# TG 16:0_18:1_14:0

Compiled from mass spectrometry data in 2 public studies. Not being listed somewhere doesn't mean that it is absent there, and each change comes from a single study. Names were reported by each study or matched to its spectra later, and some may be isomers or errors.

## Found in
* U2OS cells (Homo sapiens); 1 study
* lung (Mus musculus); 1 study
* lung (Mus musculus with Mycobacterium tuberculosis); 1 study

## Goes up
* dimerizer (24 h) vs untreated, in human U2OS osteosarcoma cells expressing Dmr-PERK: 1.8x (n=3)